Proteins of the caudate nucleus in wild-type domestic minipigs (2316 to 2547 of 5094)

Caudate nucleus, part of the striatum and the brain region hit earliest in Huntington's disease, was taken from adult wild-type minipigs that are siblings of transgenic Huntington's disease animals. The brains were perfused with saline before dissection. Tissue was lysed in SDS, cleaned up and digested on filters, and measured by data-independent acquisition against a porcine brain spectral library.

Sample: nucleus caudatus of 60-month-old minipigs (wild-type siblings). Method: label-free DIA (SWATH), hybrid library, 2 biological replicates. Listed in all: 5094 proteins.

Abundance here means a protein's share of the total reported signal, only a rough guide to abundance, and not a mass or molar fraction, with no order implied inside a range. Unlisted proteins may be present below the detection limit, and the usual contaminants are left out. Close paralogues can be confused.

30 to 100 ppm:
• A0A5G2QWK5 – Uncharacterized protein
• FBXO41 – F-box only protein 41
• GSDME – Gasdermin E
• LYPLA1 – Acyl-protein thioesterase 1
• PLCL1 – Phosphoinositide phospholipase C
• SLC25A27 – Mitochondrial uncoupling protein 4
• SUPV3L1 – ATP-dependent RNA helicase SUPV3L1, mitochondrial
• TTC1 – Tetratricopeptide repeat protein 1

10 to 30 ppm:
• A0A287AY31
• A0A4X1SUH2
• A0A5G2QMC2
• A0A8W4F6P2 – Ig-like domain-containing protein
• A0A8W4FEZ7 – GBD/FH3 domain-containing protein
• A0A8W4FH84 – Contactin associated protein like 2
• AASDHPPT – L-aminoadipate-semialdehyde dehydrogenase-phosphopantetheinyl transferase
• ACAA2 – 3-ketoacyl-CoA thiolase, mitochondrial
• ACOX1 – Acyl-coenzyme A oxidase
• ACSS1 – Acetyl-coenzyme A synthetase
• ADPRS – ADP-ribosylhydrolase ARH3
• AGPAT4 – 1-acyl-sn-glycerol-3-phosphate acyltransferase delta
• AMDHD2 – N-acetylglucosamine-6-phosphate deacetylase
• AP3S1 – Adaptor related protein complex 3 subunit sigma 1
• APBA1 – Amyloid beta protein binding family A member 1
• ARF5 – ADP-ribosylation factor
• ARFGEF1 – ADP ribosylation factor guanine nucleotide exchange factor 1
• ARHGAP26 – Rho GTPase-activating protein 26
• ARHGAP32 – Rho GTPase-activating protein 32
• ARMCX3 – Armadillo repeat-containing X-linked protein 3
• ASIC1 – Acid-sensing ion channel 1
• ATAT1 – Alpha-tubulin N-acetyltransferase 1
• ATCAY – ATCAY kinesin light chain interacting caytaxin
• ATG3 – Ubiquitin-like-conjugating enzyme ATG3
• ATG7 – Ubiquitin-like modifier-activating enzyme ATG7
• BLTP3B – Bridge-like lipid transfer protein family member 3B
• BUB3 – Mitotic checkpoint protein BUB3
• CACNB4 – Voltage-dependent L-type calcium channel subunit beta-4
• CAPN5 – Calpain-5
• CAST – Calpastatin
• CC2D1A – Coiled-coil and C2 domain-containing protein 1A
• CCDC136 – Coiled-coil domain containing 136
• CCDC93 – Coiled-coil domain-containing protein 93
• CCS – Copper chaperone for superoxide dismutase
• CDH13 – Cadherin-13
• CDIPT – CDP-diacylglycerol--inositol 3-phosphatidyltransferase
• CEP41 – Centrosomal protein of 41 kDa
• CHMP1A – Charged multivesicular body protein 1A
• CHMP3 – Charged multivesicular body protein 3
• CHN1 – Chimaerin
• CLINT1 – Clathrin interactor 1
• CLVS2 – Clavesin-2
• CMBL – Carboxymethylenebutenolidase homolog
• COPE – Coatomer subunit epsilon
• COQ6 – Ubiquinone biosynthesis monooxygenase COQ6, mitochondrial
• CPNE2 – Copine-2
• CSNK2A2 – Casein kinase II subunit alpha
• CST3 – Cystatin C
• DCTN5 – Dynactin subunit 5
• DIRAS1 – DIRAS family GTPase 1
• DLGAP4 – DLG associated protein 4
• DPM1 – Dolichol-phosphate mannosyltransferase subunit 1
• DRG2 – Developmentally regulated GTP binding protein 2
• EBP – EBP cholestenol delta-isomerase
• EIF2B3 – Translation initiation factor eIF2B subunit gamma
• EIF2S2 – Eukaryotic translation initiation factor 2 subunit 2
• EIF3F – Eukaryotic translation initiation factor 3 subunit F
• EIF3G – Eukaryotic translation initiation factor 3 subunit G
• ELAVL2 – ELAV-like protein
• EMC1 – ER membrane protein complex subunit 1
• EPS15 – Epidermal growth factor receptor pathway substrate 15
• ESYT1 – Extended synaptotagmin-1
• EVL – Ena/VASP-like protein
• EXOC6B – Exocyst complex component
• FAF2 – FAS-associated factor 2
• FAM171A1 – Family with sequence similarity 171 member A1
• FAM171A2 – Family with sequence similarity 171 member A2
• FNTA – Protein farnesyltransferase/geranylgeranyltransferase type-1 subunit alpha
• FXR2 – FMR1 autosomal homolog 2
• FYN – Tyrosine-protein kinase Fyn
• GABBR2 – Gamma-aminobutyric acid type B receptor subunit 2
• GDPD1 – Glycerophosphodiester phosphodiesterase domain containing 1
• GFPT1 – Glutamine--fructose-6-phosphate aminotransferase [isomerizing] 1
• GIMAP4 – GTPase, IMAP family member 4
• GNG10 – Guanine nucleotide-binding protein subunit gamma
• GOLGA3 – Golgin A3
• GPCPD1 – Glycerophosphocholine phosphodiesterase GPCPD1
• GRIN2B – Glutamate receptor
• GRK2 – G protein-coupled receptor kinase
• GTF2I – General transcription factor II-I
• HBS1L – HBS1 like translational GTPase
• HCLS1 – Hematopoietic lineage cell-specific protein
• HDAC11 – Histone deacetylase 11
• HDHD3 – Haloacid dehalogenase-like hydrolase domain-containing protein 3
• HEXB – Beta-hexosaminidase
• HSD11B1 – 11-beta-hydroxysteroid dehydrogenase 1
• IMPDH2 – Inosine-5'-monophosphate dehydrogenase
• INPP1 – Inositol polyphosphate 1-phosphatase
• ITSN2 – Intersectin 2
• KCNQ2 – Potassium voltage-gated channel subfamily Q member 2
• KCTD16 – BTB/POZ domain-containing protein KCTD16 isoform X1
• KCTD8 – Potassium channel tetramerization domain containing 8
• KHDRBS1 – KH RNA binding domain containing, signal transduction associated 1
• KIAA1549L – KIAA1549 like
• KYAT1 – Kynurenine--oxoglutarate transaminase 1
• LAMA5 – Laminin subunit alpha-5
• LCMT1 – Leucine carboxyl methyltransferase 1
• LNPEP – Leucyl-cystinyl aminopeptidase
• LOC100622780 – Thymopoietin
• LOC100624109 – Neuroligin-4, X-linked
• LRRFIP2 – Leucine-rich repeat flightless-interacting protein 2
• LRSAM1 – Leucine rich repeat and sterile alpha motif containing 1
• LXN – Latexin
• LY6H – Lymphocyte antigen 6H
• MACROD2 – Mono-ADP ribosylhydrolase 2
• MAP7D2 – MAP7 domain containing 2
• MESD – LRP chaperone MESD
• MLF2 – Myeloid leukemia factor 2
• MPDU1 – Mannose-P-dolichol utilization defect 1 protein
• MTFR1L – Mitochondrial fission regulator
• MTX1 – Metaxin-1
• MYBBP1A – MYB binding protein 1a
• MYLK – Myosin light chain kinase, smooth muscle
• NACA – Nascent polypeptide associated complex subunit alpha
• NAMPT – Nicotinamide phosphoribosyltransferase
• NCOA7 – Nuclear receptor coactivator 7
• NDUFB2 – NADH dehydrogenase [ubiquinone] 1 beta subcomplex subunit 2, mitochondrial
• NECTIN1 – Nectin-1
• NEDD8 – Ubiquitin-like protein NEDD8
• NEO1 – Neogenin
• NLGN3 – Neuroligin 3
• NT5C2 – Cytosolic purine 5'-nucleotidase
• NUCB1 – Nucleobindin-1
• OAS1 – 2'-5'-oligoadenylate synthase 1
• OSBPL2 – Oxysterol-binding protein
• PABPC4 – Polyadenylate-binding protein
• PACS2 – Phosphofurin acidic cluster sorting protein 2
• PAIP1 – Polyadenylate-binding protein-interacting protein 1
• PAPSS1 – Bifunctional 3'-phosphoadenosine 5'-phosphosulfate synthase 1
• PCYT1A – choline-phosphate cytidylyltransferase
• PDCD5 – Programmed cell death protein 5
• PDE4B – Phosphodiesterase
• PFDN1 – Prefoldin subunit 1
• PGAM5 – Serine/threonine-protein phosphatase PGAM5, mitochondrial
• PI4K2A – Phosphatidylinositol 4-kinase type 2
• PITPNC1 – Cytoplasmic phosphatidylinositol transfer protein 1
• PLEKHA2 – Pleckstrin homology domain containing A2
• PLEKHA7 – Pleckstrin homology domain containing A7
• PMPCA – Mitochondrial-processing peptidase subunit alpha
• PON2 – Paraoxonase
• PPIL1 – Peptidyl-prolyl cis-trans isomerase
• PRPS2 – ribose-phosphate diphosphokinase
• PRRT3 – Proline rich transmembrane protein 3
• PSD – Pleckstrin and Sec7 domain containing
• PSMD9 – 26S proteasome non-ATPase regulatory subunit 9
• PTBP1 – Polypyrimidine tract-binding protein 1
• PTBP2 – Polypyrimidine tract-binding protein 2
• PTPN9 – Tyrosine-protein phosphatase non-receptor type 9
• PTPRN – Protein tyrosine phosphatase receptor type N
• PUDP – Pseudouridine-5'-phosphatase
• PURB – Purine rich element binding protein B
• RAB11A – Ras-related protein Rab-11A
• RAB39B – RAB39B, member RAS onco family
• RAB9A – small monomeric GTPase
• RABEP2 – Rab GTPase-binding effector protein 2
• RALB – small monomeric GTPase
• RBM14 – RNA-binding protein 14
• REM2 – GTP-binding protein REM 2
• RFTN2 – Raftlin family member 2
• RIGI – Antiviral innate immune response receptor RIG-I
• RMND1 – Required for meiotic nuclear division 1 homolog
• ROBO2 – Roundabout guidance receptor 2
• RPS27L – 40S ribosomal protein S27
• RRAGC – Ras-related GTP-binding protein
• RUNDC3A – RUN domain containing 3A
• SAR1A – Small COPII coat GTPase SAR1A
• SCRN2 – Secernin-2
• SERAC1 – Protein SERAC1
• SERBP1 – Plasminogen activator inhibitor 1 RNA-binding protein isoform 1
• SERPINH1 – Serpin H1
• SETD7 – Histone-lysine N-methyltransferase SETD7
• SHANK2 – SH3 and multiple ankyrin repeat domains 2
• SHISA4 – Protein shisa-4
• SKIC2 – Superkiller complex protein 2
• SKIC8 – Superkiller complex protein 8
• SLC18A2 – Solute carrier family 18 member A2
• SLC25A10 – Mitochondrial dicarboxylate carrier
• SLC25A20 – Mitochondrial carnitine/acylcarnitine carrier protein
• SLC30A3 – Probable proton-coupled zinc antiporter SLC30A3
• SLC30A9 – Proton-coupled zinc antiporter SLC30A9, mitochondrial
• SLC9A1 – Sodium/hydrogen exchanger
• SNRNP70 – U1 small nuclear ribonucleoprotein 70 kDa
• SNTB1 – Beta-1-syntrophin
• SNX4 – Sorting nexin-4
• SNX9 – Sorting nexin
• SRP72 – Signal recognition particle subunit SRP72
• SRRT – Serrate RNA effector molecule homolog
• SRSF6 – SFRS6
• STAT3 – Signal transducer and activator of transcription 3
• STK38L – non-specific serine/threonine protein kinase
• SUB1 – Activated RNA polymerase II transcriptional coactivator p15
• SYNE2 – Nesprin-2
• TAGLN – Transgelin
• TAOK1 – non-specific serine/threonine protein kinase
• TCEA1 – Transcription elongation factor
• TCP11L1 – T-complex 11 like 1
• TGM2 – Protein-glutamine gamma-glutamyltransferase 2
• THSD7A – Thrombospondin type-1 domain-containing protein 7A
• TMED7 – Transmembrane emp24 domain-containing protein 7
• TNPO2 – Transportin 2
• TNS1 – Tensin 1
• TOMM40 – Mitochondrial translocase of outer membrane protein
• TOR1A – Torsin
• TPD52L2 – TPD52 like 2
• TRIM46 – Tripartite motif containing 46
• TUBG2 – Tubulin gamma chain
• TXNDC12 – Thioredoxin domain-containing protein 12
• TXNDC5 – Thioredoxin domain-containing protein 5
• UBA2 – SUMO-activating enzyme subunit 2
• UBE2I – SUMO-conjugating enzyme UBC9
• UNC45A – Protein unc-45 homolog A
• USP32 – Ubiquitin carboxyl-terminal hydrolase 32
• UVRAG – UV radiation resistance associated
• VIPAS39 – Spermatogenesis-defective protein 39 homolog
• VPS11 – Vacuolar protein sorting-associated protein 11 homolog
• VPS13A – Vacuolar protein sorting 13 homolog A
• VPS26C – Vacuolar protein sorting-associated protein 26C
• VPS36 – Vacuolar protein-sorting-associated protein 36
• WDFY1 – WD repeat and FYVE domain-containing protein 1
• WDR45 – WD repeat domain phosphoinositide-interacting protein 4
• WDR54 – WD repeat domain 54
• WDR77 – Methylosome protein WDR77
• ZC2HC1A – Zinc finger C2HC domain-containing protein 1A
• ZC3HC1 – Zinc finger C3HC-type containing 1